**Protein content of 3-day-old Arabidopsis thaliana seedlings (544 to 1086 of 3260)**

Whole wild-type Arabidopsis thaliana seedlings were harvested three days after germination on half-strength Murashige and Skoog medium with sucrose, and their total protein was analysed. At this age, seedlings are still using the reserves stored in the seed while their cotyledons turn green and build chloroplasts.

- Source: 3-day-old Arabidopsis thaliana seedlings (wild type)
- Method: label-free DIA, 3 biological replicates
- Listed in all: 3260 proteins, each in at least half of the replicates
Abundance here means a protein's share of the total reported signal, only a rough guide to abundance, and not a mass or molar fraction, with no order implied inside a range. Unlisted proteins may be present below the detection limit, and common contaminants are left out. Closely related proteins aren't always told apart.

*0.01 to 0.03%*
- ABCG36 ABC transporter G family member 36
- accD Acetyl-coenzyme A carboxylase carboxyl transferase subunit beta, chloroplastic
- ACCT2 Acetyl-CoA acetyltransferase 2
- ACR12 ACT domain-containing protein ACR12
- ADF3 Actin-depolymerizing factor 3
- ADG2 Glucose-1-phosphate adenylyltransferase large subunit 1, chloroplastic
- ADH1 Alcohol dehydrogenase class-P
- AER NADPH-dependent oxidoreductase 2-alkenal reductase
- AHA1 ATPase 1, plasma membrane-type
- AIM1 Peroxisomal fatty acid beta-oxidation multifunctional protein AIM1
- ALDH10A8 Aminoaldehyde dehydrogenase ALDH10A8, chloroplastic
- ALDH12A1 Delta-1-pyrroline-5-carboxylate dehydrogenase 12A1, mitochondrial
- ALDH3F1 Aldehyde dehydrogenase family 3 member F1
- ALS Acetolactate synthase, chloroplastic
- AOR NADPH-dependent alkenal/one oxidoreductase, chloroplastic
- APA3 Aspartic proteinase A3
- APT1 Adenine phosphoribosyltransferase 1, chloroplastic
- APXS L-ascorbate peroxidase S, chloroplastic/mitochondrial
- AT1G03220.1
- At1g04420 Aldo/keto reducatase family protein
- At1g14810 Semialdehyde dehydrogenase family protein
- At1g14950 (thale cress) hypothetical protein
- At1g16350 Inosine-5'-monophosphate dehydrogenase 2
- At1g22410 Phospho-2-dehydro-3-deoxyheptonate aldolase
- At1g23190 Probable phosphoglucomutase, cytoplasmic 1
- AT1G34770.1
- AT1G45201.1
- At1g56110 Nucleolar protein 56
- At1g60710 Probable aldo-keto reductase 4
- At1g66430 Probable fructokinase-6, chloroplastic
- At1g67280 Probable lactoylglutathione lyase, chloroplastic
- At1g73230 Nascent polypeptide-associated complex subunit beta
- At1g74260 Probable phosphoribosylformylglycinamidine synthase, chloroplastic/mitochondrial
- At1g78850 EP1-like glycoprotein 3
- At1g80480 CobW C-terminal domain-containing protein
- At2g21870 Probable ATP synthase 24 kDa subunit, mitochondrial
- At2g40290 Eukaryotic translation initiation factor 2 subunit alpha homolog
- At2g41040 Uncharacterized methyltransferase At2g41040, chloroplastic
- At2g44050 6,7-dimethyl-8-ribityllumazine synthase, chloroplastic
- At2g44640 Expressed protein
- At2g45300 3-phosphoshikimate 1-carboxyvinyltransferase, chloroplastic
- At3g02200 Eukaryotic translation initiation factor 3 subunit M
- At3g08740 Elongation factor P (EF-P) family protein
- At3g11400 Eukaryotic translation initiation factor 3 subunit like protein
- At3g13930 Dihydrolipoyllysine-residue acetyltransferase component 2 of pyruvate dehydrogenase complex, mitochondrial
- At3g15980 Coatomer subunit beta'-3
- At3g17020 AT3g17020/K14A17_14
- At3g20820 Leucine-rich repeat-containing N-terminal plant-type domain-containing protein
- At3g23300 Probable methyltransferase PMT1
- At3g24170 Glutathione reductase, cytosolic
- At3g44330 Nicalin
- At3g45310 Thiol protease aleurain-like
- At3g58140 Phenylalanine--tRNA ligase, chloroplastic/mitochondrial
- At3g62120 Proline--tRNA ligase, cytoplasmic
- At3g62530 Uncharacterized protein At3g62530
- At4g02580 NADH dehydrogenase [ubiquinone] flavoprotein 2, mitochondrial
- At4g10320 Isoleucine--tRNA ligase, cytoplasmic
- At4g24830 Argininosuccinate synthase, chloroplastic
- At4g36195 Prolyl carboxypeptidase like protein
- At5g01670 At5g01670
- At5g05010 Coatomer subunit delta
- At5g07340 Calnexin homolog 2
- AT5G08540.1
- At5g11560 ER membrane protein complex subunit 1
- At5g11770 NADH dehydrogenase [ubiquinone] iron-sulfur protein 7, mitochondrial
- AT5G13420.1
- AT5G14030.1
- At5g14450 GDSL esterase/lipase At5g14450
- At5g14590 Isocitrate dehydrogenase [NADP], chloroplastic/mitochondrial
- At5g20950 Beta-D-glucan exohydrolase-like protein
- At5g24690 Uncharacterized protein At5g24690
- At5g25754 Eukaryotic translation initiation factor 3 subunit L
- AT5G26260.1
- At5g26710 Glutamate--tRNA ligase, cytoplasmic
- At5g39410 Probable mitochondrial saccharopine dehydrogenase-like oxidoreductase At5g39410
- At5g46580 Pentatricopeptide repeat-containing protein At5g46580, chloroplastic
- At5g47190 Large ribosomal subunit protein bL19cy
- At5g56260 Putative 4-hydroxy-4-methyl-2-oxoglutarate aldolase 3
- AT5G56350.1
- At5g58330 Malate dehydrogenase [NADP], chloroplastic
- ATTI2 Defensin-like protein 193
- BCAT3 Branched-chain-amino-acid aminotransferase 3, chloroplastic
- BGLU15 Beta-glucosidase 15
- CATHB3 Cathepsin B-like protease 3
- CBF5 H/ACA ribonucleoprotein complex subunit 4
- CCT2 T-complex protein 1 subunit beta
- CCT3 T-complex protein 1 subunit gamma
- CCT4 T-complex protein 1 subunit delta
- CCT5 T-complex protein 1 subunit epsilon
- CCT7 T-complex protein 1 subunit eta
- CCT8 T-complex protein 1 subunit theta
- CDSP32 Thioredoxin-like protein CDSP32, chloroplastic
- CGS1 Cystathionine gamma-synthase 1, chloroplastic
- CHLH Magnesium-chelatase subunit ChlH, chloroplastic
- CHLM Magnesium protoporphyrin IX methyltransferase, chloroplastic
- CLPB3 Chaperone protein ClpB3, chloroplastic
- CLPP4 ATP-dependent Clp protease proteolytic subunit 4, chloroplastic
- CLPP5 ATP-dependent Clp protease proteolytic subunit 5, chloroplastic
- CML13 Probable calcium-binding protein CML13
- CP29B RNA-binding protein CP29B, chloroplastic
- CP33 RNA-binding protein CP33, chloroplastic
- CPN10-2 10 kDa chaperonin 2, chloroplastic
- CSP41A Chloroplast stem-loop binding protein of 41 kDa a, chloroplastic
- CYC1-2 Cytochrome c1 2, heme protein, mitochondrial
- CYFBP Fructose-1,6-bisphosphatase, cytosolic
- CYOP Probable cytosolic oligopeptidase A
- CYTB5-E Cytochrome b5 isoform E
- CYTC-2 Cytochrome c-2
- DAPB1 4-hydroxy-tetrahydrodipicolinate reductase 1, chloroplastic
- DEGP2 Protease Do-like 2, chloroplastic
- DGR2 Protein DUF642 L-GALACTONO-1,4-LACTONE-RESPONSIVE GENE 2
- DIT1 Dicarboxylate transporter 1, chloroplastic
- DOX1 Alpha-dioxygenase 1
- DPE2 4-alpha-glucanotransferase DPE2
- DRP1A Phragmoplastin DRP1A
- DRP2A Dynamin-2A
- DTC Mitochondrial dicarboxylate/tricarboxylate transporter DTC
- E1 ALPHA Pyruvate dehydrogenase E1 component subunit alpha-1, mitochondrial
- EBP1 ERBB-3 BINDING PROTEIN 1
- ECR Very-long-chain enoyl-CoA reductase
- EIF4A3 Eukaryotic initiation factor 4A-III homolog
- FDH1 Formate dehydrogenase, chloroplastic/mitochondrial
- FER4 Ferritin-4, chloroplastic
- FFC Signal recognition particle subunit SRP54, chloroplastic
- FUM1 Fumarate hydratase 1, mitochondrial
- GAMMACAL1 Gamma carbonic anhydrase-like 1, mitochondrial
- GAPCP2 Glyceraldehyde-3-phosphate dehydrogenase GAPCP2, chloroplastic
- GEP Probable glutamyl endopeptidase, chloroplastic
- GLN1-1 Glutamine synthetase cytosolic isozyme 1-1
- GRF2 14-3-3-like protein GF14 omega
- GRF6 14-3-3-like protein G-BOX factor 14 lambda
- GRF7 14-3-3-like protein GF14 nu
- GSA2 Glutamate-1-semialdehyde 2,1-aminomutase 2, chloroplastic
- GSH1 Glutamate--cysteine ligase, chloroplastic
- GWD1 Alpha-glucan water dikinase 1, chloroplastic
- HACL 2-hydroxyacyl-CoA lyase
- HCF244 Protein HIGH CHLOROPHYLL FLUORESCENCE PHENOTYPE 244, chloroplastic
- HDT2 Histone deacetylase HDT2
- HEME1 Uroporphyrinogen decarboxylase 1, chloroplastic
- HISN1A ATP phosphoribosyltransferase 1, chloroplastic
- HISN4 Imidazole glycerol phosphate synthase hisHF, chloroplastic
- HSP70-3 Heat shock 70 kDa protein 3
- HSP90-2 Heat shock protein 90-2
- IAR4 Pyruvate dehydrogenase E1 component subunit alpha-2, mitochondrial
- IBI1 Aspartate--tRNA ligase 2, cytoplasmic
- IMDH3 3-isopropylmalate dehydrogenase 3, chloroplastic
- IMPA1 Importin subunit alpha-1
- IPP2 Isopentenyl-diphosphate Delta-isomerase II, chloroplastic
- JAL22 Jacalin-related lectin 22
- JAL33 Jacalin-related lectin 33
- JAL4 Jacalin-related lectin 4
- KAB1 Probable voltage-gated potassium channel subunit beta
- KPNB1 Importin subunit beta-1
- LACS4 Long chain acyl-CoA synthetase 4
- LAP2 Leucine aminopeptidase 2, chloroplastic
- LHCA4 Chlorophyll a-b binding protein 4, chloroplastic
- LPD1 Dihydrolipoyl dehydrogenase 1, mitochondrial
- LYSA1 Diaminopimelate decarboxylase 1, chloroplastic
- MLP423 MLP-like protein 423
- MSD1 Superoxide dismutase [Mn] 1, mitochondrial
- MUR1 GDP-mannose 4,6 dehydratase 2
- NAD7 NADH dehydrogenase [ubiquinone] iron-sulfur protein 2
- NADP-ME2 NADP-dependent malic enzyme 2
- NRS/ER Bifunctional dTDP-4-dehydrorhamnose 3,5-epimerase/dTDP-4-dehydrorhamnose reductase
- OMT1 Flavone 3'-O-methyltransferase 1
- OPR1 12-oxophytodienoate reductase 1
- OST48 Dolichyl-diphosphooligosaccharide--protein glycosyltransferase 48 kDa subunit
- P2 NADP-dependent alkenal double bond reductase P2
- PAA2 Proteasome subunit alpha type-6-B
- PAC1 Proteasome subunit alpha type-4-A
- PAD1 Proteasome subunit alpha type-7-A
- PAE2 Proteasome subunit alpha type-5-B
- PAF2 Proteasome subunit alpha type-1-B
- PAG1 Proteasome subunit alpha type-3
- PBA1 Proteasome subunit beta type-6
- PBG1 Proteasome subunit beta type-4
- PCNA/PCNA2 Proliferating cellular nuclear antigen 1
- PDIL1-4 Protein disulfide isomerase-like 1-4
- PDIL2-1 Protein disulfide-isomerase like 2-1
- PER1 1-Cys peroxiredoxin PER1
- PER32 Peroxidase 32
- PER34 Peroxidase 34
- PER57 Peroxidase 57
- PER69 Peroxidase 69
- PGD3 6-phosphogluconate dehydrogenase, decarboxylating 3, chloroplastic
- PGI1 Glucose-6-phosphate isomerase 1, chloroplastic
- PGIC Glucose-6-phosphate isomerase, cytosolic
- PHB6 Prohibitin-6, mitochondrial
- PHS2 Alpha-glucan phosphorylase 2, cytosolic
- PIP1-2 Aquaporin PIP1-2
- PIRL4 Plant intracellular Ras-group-related LRR protein 4
- PKP1 Plastidial pyruvate kinase 1, chloroplastic
- PMDH2 Malate dehydrogenase 2, peroxisomal
- PMM Phosphomannomutase
- PNSL5 Photosynthetic NDH subunit of lumenal location 5, chloroplastic
- PORC Protochlorophyllide reductase C, chloroplastic
- PP2AA1 Serine/threonine-protein phosphatase 2A 65 kDa regulatory subunit A alpha isoform
- PPC1 Phosphoenolpyruvate carboxylase 1
- PPC3 Phosphoenolpyruvate carboxylase 3
- PPOX1 Protoporphyrinogen oxidase 1, chloroplastic
- PRF1 Profilin-1
- PRXIIF Peroxiredoxin-2F, mitochondrial
- PSAT1 Phosphoserine aminotransferase 1, chloroplastic
- PSRP2 Small ribosomal subunit protein cS22
- PUMP1 Mitochondrial uncoupling protein 1
- PXG1 Peroxygenase 1
- QCR7-1 Cytochrome b-c1 complex subunit 7-1, mitochondrial
- RAB18 Dehydrin Rab18
- RABA1C Ras-related protein RABA1c
- RABA2D Ras-related protein RABA2d
- RABC1 Ras-related protein RABC1
- RABG3F Ras-related protein RABG3f
- RABH1B Ras-related protein RABH1b
- RAF1.1 Rubisco accumulation factor 1.1, chloroplastic
- RAF1.2 Rubisco accumulation factor 1.2, chloroplastic
- RBCS-1B Ribulose bisphosphate carboxylase small subunit 1B, chloroplastic
- RD21B Probable cysteine protease RD21B
- RGP2 UDP-arabinopyranose mutase 2
- RHM2 Trifunctional UDP-glucose 4,6-dehydratase/UDP-4-keto-6-deoxy-D-glucose 3,5-epimerase/UDP-4-keto-L-rhamnose-reductase RHM2
- RNJ Ribonuclease J
- RPE Ribulose-5-phosphate-3-epimerase, chloroplastic
- RPL13AB Large ribosomal subunit protein uL13y
- RPL13AD Large ribosomal subunit protein uL13w
- rpl16 Large ribosomal subunit protein uL16c
- RPL18 Large ribosomal subunit protein uL18c
- RPL30C Large ribosomal subunit protein eL30x
- RPL37AC Large ribosomal subunit protein eL43y
- RPL6A Large ribosomal subunit protein eL6z
- RPN11 26S proteasome non-ATPase regulatory subunit 14 homolog
- RPN1B 26S proteasome non-ATPase regulatory subunit 2 homolog B
- RPN2 Dolichyl-diphosphooligosaccharide--protein glycosyltransferase subunit 2
- RPN2A 26S proteasome non-ATPase regulatory subunit 1 homolog A
- RPN6 26S proteasome non-ATPase regulatory subunit 11 homolog
- RPN7 26S proteasome non-ATPase regulatory subunit 6 homolog
- rpoC2 DNA-directed RNA polymerase subunit beta''
- rps11 Small ribosomal subunit protein uS11c
- rps15 Small ribosomal subunit protein uS15c
- rps18 Small ribosomal subunit protein bS18c
- RPS19A Small ribosomal subunit protein eS19z
- RPS20 Small ribosomal subunit protein bS20c
- RPS24A Small ribosomal subunit protein eS24z
- RPS25E Small ribosomal subunit protein eS25w
- RPS27A/RPS27B Small ribosomal subunit protein eS27z
- RPS2C Small ribosomal subunit protein uS5x
- rps8 Small ribosomal subunit protein uS8c
- RPS9 Small ribosomal subunit protein uS9c
- RPT1A 26S proteasome regulatory subunit 7 homolog A
- RPT2B 26S proteasome regulatory subunit 4 homolog B
- RPT3 26S proteasome regulatory subunit 6B homolog
- RPT5A 26S proteasome regulatory subunit 6A homolog A
- RTNLB3 Reticulon-like protein B3
- SAM2 S-adenosylmethionine synthase 2
- SBE2.2 1,4-alpha-glucan-branching enzyme 2-2, chloroplastic/amyloplastic
- SBP1 Selenium-binding protein 1
- SDH Sorbitol dehydrogenase
- SFGH S-formylglutathione hydrolase
- SHM1 Serine hydroxymethyltransferase 1, mitochondrial
- SHM3 Serine hydroxymethyltransferase 3, chloroplastic
- SHM5 Serine hydroxymethyltransferase 5
- SSL9 Protein STRICTOSIDINE SYNTHASE-LIKE 9
- STR1 Thiosulfate/3-mercaptopyruvate sulfurtransferase 1, mitochondrial
- STR4 Rhodanese-like domain-containing protein 4, chloroplastic
- SVR3 Putative elongation factor TypA-like SVR3, chloroplastic
- SYNC1 Asparagine--tRNA ligase, cytoplasmic 1
- SYT1 Synaptotagmin-1
- TGG1 Myrosinase 1
- THFS Formate--tetrahydrofolate ligase
- THRRS Threonine--tRNA ligase, mitochondrial 1
- TIF3F1 Eukaryotic translation initiation factor 3 subunit F
- TIF4A-3 Eukaryotic initiation factor 4A-3
- TMN12 Transmembrane 9 superfamily member 12
- TMN3 Transmembrane 9 superfamily member 3
- TOC159 Translocase of chloroplast 159, chloroplastic
- TRXM2 Thioredoxin M2, chloroplastic
- TSB1 Tryptophan synthase beta chain 1, chloroplastic
- TUBA6 Tubulin alpha-6 chain
- TUBB9 Tubulin beta-9 chain
- UBP6 Ubiquitin carboxyl-terminal hydrolase 6
- UCR1-1/UCR1-2 Cytochrome b-c1 complex subunit Rieske-1, mitochondrial
- UGE1 Bifunctional UDP-glucose 4-epimerase and UDP-xylose 4-epimerase 1
- UGP2 UTP--glucose-1-phosphate uridylyltransferase 2
- UGT89C1 Flavonol 7-O-rhamnosyltransferase
- UMK3 UMP-CMP kinase 3
- UXS4 UDP-glucuronic acid decarboxylase 4
- VEP1 3-oxo-Delta(4,5)-steroid 5-beta-reductase
- VHA-B3/VHA-B1 V-type proton ATPase subunit B3
- VSR4 Vacuolar-sorting receptor 4
- WIN1 Acetylornithine aminotransferase, chloroplastic/mitochondrial
- XTH7 Probable xyloglucan endotransglucosylase/hydrolase protein 7

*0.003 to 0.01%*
- ABCF1 ABC transporter F family member 1
- ABCI6 ABC transporter I family member 6, chloroplastic
- ACA8 Calcium-transporting ATPase 8, plasma membrane-type
- ACLA-1 ATP-citrate synthase alpha chain protein 1
- ACLB-1 ATP-citrate synthase beta chain protein 1
- ACS Acetyl-coenzyme A synthetase, chloroplastic/glyoxysomal
- ACX2 Acyl-coenzyme A oxidase 2, peroxisomal
- ACX4 Acyl-coenzyme A oxidase 4, peroxisomal
- AHA3 ATPase 3, plasma membrane-type
- AIG2LB AIG2-like protein B
- AKHSDH2 Bifunctional aspartokinase/homoserine dehydrogenase 2, chloroplastic
- AKR2A Ankyrin repeat domain-containing protein 2A
- ALDH2C4 Aldehyde dehydrogenase family 2 member C4
- ANN4 Annexin D4
- APF2 Aspartyl protease family protein 2
- APS4 ATP sulfurylase 4, chloroplastic
- ARD3 Acireductone dioxygenase 3
- At1g01080 RNA-binding (RRM/RBD/RNP motifs) family protein
- At1g02150 Pentatricopeptide repeat-containing protein At1g02150
- At1g03680 Thioredoxin M1, chloroplastic
- At1g08110 Lactoylglutathione lyase
- At1g12230 transaldolase
- At1g13930 Nodulin-related protein 2
- AT1G15140.1
- At1g18070 T10F20.8 protein
- At1g26850 Probable methyltransferase PMT2
- At1g30630 Coatomer subunit epsilon-1
- At1g33590 Leucine-rich repeat (LRR) family protein
- At1g50380 Prolyl endopeptidase
- At1g62640 Beta-ketoacyl-[acyl-carrier-protein] synthase III, chloroplastic
- At1g62780 Dimethylallyl, adenosine tRNA methylthiotransferase
- At1g63660 GMP synthase [glutamine-hydrolyzing]
- At1g65090 Nucleolin
- At1g67350 At1g67350
- AT1G74910.1
- At1g78830 EP1-like glycoprotein 2
- At1g79010 NADH dehydrogenase [ubiquinone] iron-sulfur protein 8-A, mitochondrial
- At2g19940 Probable N-acetyl-gamma-glutamyl-phosphate reductase, chloroplastic
- At2g20420 Succinate--CoA ligase [ADP-forming] subunit beta, mitochondrial
- At2g21390 Coatomer subunit alpha-2
- At2g33210 Chaperonin CPN60-like 1, mitochondrial
- At2g34250 AT2G34250 protein
- At2g37690 phosphoribosylaminoimidazole carboxylase
- At3g02760 Histidine--tRNA ligase, cytoplasmic
- At3g03920 Putative H/ACA ribonucleoprotein complex subunit 1-like protein 1
- At3g05260 Glucose and ribitol dehydrogenase homolog 2
- At3g12800 Peroxisomal 2,4-dienoyl-CoA reductase [(3E)-enoyl-CoA-producing]
- At3g13860 Chaperonin CPN60-like 2, mitochondrial
- At3g14220 GDSL esterase/lipase At3g14220
- At3g52300 ATP synthase subunit d, mitochondrial
- AT3G55200.1
- At3g62360 Uncharacterized protein At3g62360
- At4g02530 Thylakoid lumenal 16.5 kDa protein, chloroplastic
- At4g09670 Uncharacterized oxidoreductase At4g09670
- At4g20830 Berberine bridge enzyme-like 19
- At4g22670 FAM10 family protein At4g22670
- At4g32260 ATPase b'-subunit
- At4g38220 N-acyl-aliphatic-L-amino acid amidohydrolase
- At5g01300 PEBP (Phosphatidylethanolamine-binding protein) family protein
- At5g08530 NADH dehydrogenase [ubiquinone] flavoprotein 1, mitochondrial
- AT5G08570.1
- At5g10160 3-hydroxyacyl-[acyl-carrier-protein] dehydratase
- At5g10920 Argininosuccinate lyase, chloroplastic
- At5g13980 Probable alpha-mannosidase At5g13980
- AT5G17170.1
- At5g19440 NAD-dependent epimerase/dehydratase domain-containing protein
- At5g27410 Branched-chain-amino-acid aminotransferase-like protein 2
- AT5G36210.1
- AT5G38530.1
- At5g38660 Uncharacterized protein At5g38660
- AT5G41970.1
- At5g43830 DUF3700 domain-containing protein
- AT5G43960.1
- At5g52840 Probable NADH dehydrogenase [ubiquinone] 1 alpha subcomplex subunit 5, mitochondrial
- ATP1 Probable pterin-4-alpha-carbinolamine dehydratase, chloroplastic
- ATP4 ATP synthase protein MI25
- atpE ATP synthase epsilon chain, chloroplastic
- atpF ATP synthase subunit b, chloroplastic
- BFRUCT3 Acid beta-fructofuranosidase 3, vacuolar
- BIG5 Brefeldin A-inhibited guanine nucleotide-exchange protein 5
- BTF3 Basic transcription factor 3
- BXL4 Beta-D-xylosidase 4
- CARA Carbamoyl phosphate synthase small chain, chloroplastic
- CLO 110 kDa U5 small nuclear ribonucleoprotein component CLO
- CLPP3 ATP-dependent Clp protease proteolytic subunit 3, chloroplastic
- CLPP6 ATP-dependent Clp protease proteolytic subunit 6, chloroplastic
- CLPR2 ATP-dependent Clp protease proteolytic subunit-related protein 2, chloroplastic
- CP31B RNA-binding protein CP31B, chloroplastic
- CPN10 10 kDa chaperonin, mitochondrial
- CPN60B2 Chaperonin 60 subunit beta 2, chloroplastic
- CSD1 Superoxide dismutase [Cu-Zn] 1
- CSD2 Superoxide dismutase [Cu-Zn] 2, chloroplastic
- DAPF Diaminopimelate epimerase, chloroplastic
- DHAR2 Glutathione S-transferase DHAR2
- DHDPS2 4-hydroxy-tetrahydrodipicolinate synthase 2, chloroplastic
- DRP1C Phragmoplastin DRP1C
- DRP3A Dynamin-related protein 3A
- DVR Divinyl chlorophyllide a 8-vinyl-reductase, chloroplastic
- EMB1027 Arginine--tRNA ligase, chloroplastic/mitochondrial
- EMB1144 Chorismate synthase, chloroplastic
- EMB2761 Threonine--tRNA ligase, chloroplastic/mitochondrial 2
- EMB3003 Dihydrolipoyllysine-residue acetyltransferase component 5 of pyruvate dehydrogenase complex, chloroplastic
- EMB3004 Bifunctional 3-dehydroquinate dehydratase/shikimate dehydrogenase, chloroplastic
- ERF1-3 Eukaryotic peptide chain release factor subunit 1-3
- FKBP12 Peptidyl-prolyl cis-trans isomerase FKBP12
- FLN1 Fructokinase-like 1, chloroplastic
- FLU Protein FLUORESCENT IN BLUE LIGHT, chloroplastic
- FMT Clustered mitochondria protein
- FQR1 NAD(P)H dehydrogenase (quinone) FQR1
- FTSHI2 Probable inactive ATP-dependent zinc metalloprotease FTSHI 2, chloroplastic
- G6PD3 Glucose-6-phosphate 1-dehydrogenase 3, chloroplastic
- G6PD5 Glucose-6-phosphate 1-dehydrogenase 5, cytoplasmic
- GAMMACA2 Gamma carbonic anhydrase 2, mitochondrial
- GDH1 Glutamate dehydrogenase 1
- GDI2 Guanosine nucleotide diphosphate dissociation inhibitor 2
- GH3.15 Indole-3-acetic acid-amido synthetase GH3.15
- GLYK D-glycerate 3-kinase, chloroplastic
- GLYR1 Glyoxylate/succinic semialdehyde reductase 1
- GPX6 Probable phospholipid hydroperoxide glutathione peroxidase 6, mitochondrial
- GRF4 14-3-3-like protein GF14 phi
- GRF8 14-3-3-like protein G-BOX factor 14 kappa
- HDT1 Histone deacetylase HDT1
- HPR2 Glyoxylate/hydroxypyruvate reductase A HPR2
- HSD5 11-beta-hydroxysteroid dehydrogenase-like 5
- HXK1 Hexokinase-1
- IDH1 Isocitrate dehydrogenase [NAD] regulatory subunit 1, mitochondrial
- IDH5 Isocitrate dehydrogenase [NAD] catalytic subunit 5, mitochondrial
- IGMT5 Indole glucosinolate O-methyltransferase 5
- IPMS1 2-isopropylmalate synthase 1, chloroplastic
- ISPH 4-hydroxy-3-methylbut-2-enyl diphosphate reductase, chloroplastic
- KAT1 3-ketoacyl-CoA thiolase 1, peroxisomal
- KCR1 Very-long-chain 3-oxoacyl-CoA reductase 1
- LACS6 Long chain acyl-CoA synthetase 6, peroxisomal
- LEC Lectin-like protein LEC
- LPD2 Dihydrolipoyl dehydrogenase 2, chloroplastic
- LSM3B Sm-like protein LSM3B
- MAP1B Methionine aminopeptidase 1B, chloroplastic
- MET1 Protein MET1, chloroplastic
- MIRO1 Mitochondrial Rho GTPase 1
- MMT1 Methionine S-methyltransferase
- MORF8 Multiple organellar RNA editing factor 8, chloroplastic/mitochondrial
- MPPalpha2 Probable mitochondrial-processing peptidase subunit alpha-2, chloroplastic/mitochondrial
- MS2 5-methyltetrahydropteroyltriglutamate--homocysteine methyltransferase 2
- MSD2 Superoxide dismutase [Mn] 2, mitochondrial
- MSRB2 Peptide methionine sulfoxide reductase B2, chloroplastic
- MTHFR2 Methylenetetrahydrofolate reductase (NADH) 2
- NAA15 N-terminal acetyltransferase A complex auxiliary subunit NAA15
- NAD9 NADH dehydrogenase [ubiquinone] iron-sulfur protein 3
- NAGK Acetylglutamate kinase, chloroplastic
- NIA2 Nitrate reductase [NADH] 2
- NMT1 Phosphoethanolamine N-methyltransferase 1
- NSF Vesicle-fusing ATPase
- NSP2 Thiohydroximate-O-sulfate sulfur/sulfate-lyase (nitrile-forming) NSP2
- NTR2 Thioredoxin reductase 2
- NUCL1 Nucleolin 1
- OEP24B Outer envelope pore protein 24B, chloroplastic
- OVA3 Glutamate--tRNA ligase, chloroplastic/mitochondrial
- OVA6 Proline--tRNA ligase, chloroplastic/mitochondrial
- OVA9 Glutamine--tRNA ligase, cytoplasmic
- P67 Pentatricopeptide repeat-containing protein At4g16390, chloroplastic
- PAA1 Proteasome subunit alpha type-6-A
- PAB2 Polyadenylate-binding protein 2
- PAB8 Polyadenylate-binding protein 8
- PAE11 Pectin acetylesterase 11
- PAP13 Probable plastid-lipid-associated protein 13, chloroplastic
- PAP2 Probable plastid-lipid-associated protein 2, chloroplastic
- PAP26 Bifunctional purple acid phosphatase 26
- PAP3 Probable plastid-lipid-associated protein 3, chloroplastic
- PAP8 Probable plastid-lipid-associated protein 8, chloroplastic
- PBB2 Proteasome subunit beta type-7-B
- PBC1 Proteasome subunit beta type-3-A
- PBD1 Proteasome subunit beta type-2-A
- PBD2 Proteasome subunit beta type-2-B
- PBF1 Proteasome subunit beta type-1
- PDF1B Peptide deformylase 1B, chloroplastic/mitochondrial
- PDH-E1 ALPHA Pyruvate dehydrogenase E1 component subunit alpha-3, chloroplastic
- PDIL1-2 Protein disulfide isomerase-like 1-2
- PDX13 Pyridoxal 5'-phosphate synthase subunit PDX1.3
- petB Cytochrome b6
- PEX11D Peroxisomal membrane protein 11D
- PGD2 6-phosphogluconate dehydrogenase, decarboxylating 2
- PHB1 Prohibitin-1, mitochondrial
- PHB2 Prohibitin-2, mitochondrial
- PHOS32 Universal stress protein PHOS32
- PHS1 Alpha-glucan phosphorylase 1
- PIP2-6 Probable aquaporin PIP2-6
- PNP1 Polyribonucleotide nucleotidyltransferase 1, chloroplastic
- POP2 Gamma-aminobutyrate transaminase POP2, mitochondrial
- PP2A3 Serine/threonine-protein phosphatase PP2A-3 catalytic subunit
- PSAE1 Photosystem I reaction center subunit IV A, chloroplastic
- psbH Photosystem II reaction center protein H
- PSL5 Probable glucan 1,3-alpha-glucosidase
- PYRB Aspartate carbamoyltransferase, chloroplastic
- RABB1C Ras-related protein RABB1c
- RABF1 Ras-related protein RABF1
- RABG3A Ras-related protein RABG3a
- RBG2 Glycine-rich RNA-binding protein 2, mitochondrial
- RBP45A Polyadenylate-binding protein RBP45A
- RBP45B Polyadenylate-binding protein RBP45B
- RBP45C Polyadenylate-binding protein RBP45C
- REC2 Protein REDUCED CHLOROPLAST COVERAGE 2
- RER4 Protein RETICULATA-RELATED 4, chloroplastic
- RFS6 Probable galactinol--sucrose galactosyltransferase 6
- RGP5 Probable UDP-arabinopyranose mutase 5
- RH11 DEAD-box ATP-dependent RNA helicase 11
- RHD3 Protein ROOT HAIR DEFECTIVE 3
- RPL10AB Large ribosomal subunit protein uL1y
- RPL17 Large ribosomal subunit protein bL17c
- RPL24 Large ribosomal subunit protein uL24c
- RPL26B Large ribosomal subunit protein uL24y
- RPL31 Large ribosomal subunit protein bL31c
- RPN10 26S proteasome non-ATPase regulatory subunit 4 homolog
- RPN1A 26S proteasome non-ATPase regulatory subunit 2 homolog A
- RPN8B 26S proteasome non-ATPase regulatory subunit 7 homolog B
- RPN9A 26S proteasome non-ATPase regulatory subunit 13 homolog A
- rpoA DNA-directed RNA polymerase subunit alpha
- RPS10B Small ribosomal subunit protein eS10y
- RPS11C Small ribosomal subunit protein uS17x
- RPS14C Small ribosomal subunit protein uS11x
- RPS15AD Small ribosomal subunit protein uS8x
- RPS16-1 Small ribosomal subunit protein bS16cy
- RPS26C Small ribosomal subunit protein eS26x
- RPS3C Small ribosomal subunit protein uS3x
- RRF Ribosome-recycling factor, chloroplastic
- S-ACP-DES1 Stearoyl-[acyl-carrier-protein] 9-desaturase 1, chloroplastic
- SBT1.7 Subtilisin-like protease SBT1.7
- SBTI1.1 Subtilisin-like protease SBT1.1
- SDH6 Succinate dehydrogenase subunit 6, mitochondrial
- SEC13B Protein transport protein SEC13 homolog B
- SEC24A Protein transport protein SEC24 A
- SECA1 Protein translocase subunit SECA1, chloroplastic
- SKU5 Monocopper oxidase-like protein SKU5
- SOX Sulfite oxidase
- SPDSYN2 Spermidine synthase 2
- SSU1 3-isopropylmalate dehydratase small subunit 1
- STT3A Dolichyl-diphosphooligosaccharide--protein glycosyltransferase subunit STT3A
- SUS3 Sucrose synthase 3
- THF1 Protein THYLAKOID FORMATION 1, chloroplastic
- TIF3C1 Eukaryotic translation initiation factor 3 subunit C
- TIF3H1 Eukaryotic translation initiation factor 3 subunit H
- TIF3I1 Eukaryotic translation initiation factor 3 subunit I
- TOC33 Translocase of chloroplast 33, chloroplastic
- TOM40-1 Mitochondrial import receptor subunit TOM40-1
- TRN1 Transportin-1
- TRX3 Thioredoxin H3
- TWN2 Valine--tRNA ligase, mitochondrial 1
- UBC9/UBC8/UBC10 SUMO-conjugating enzyme UBC9
- UBP12 Ubiquitin C-terminal hydrolase 12
- UBP1B Oligouridylate-binding protein 1B
- UP3 Stress-response A/B barrel domain-containing protein UP3
- UVR8 Ultraviolet-B receptor UVR8
- VIP6 Protein CTR9 homolog
- XPO1 Protein EXPORTIN 1A
- YMF19 ATP synthase protein YMF19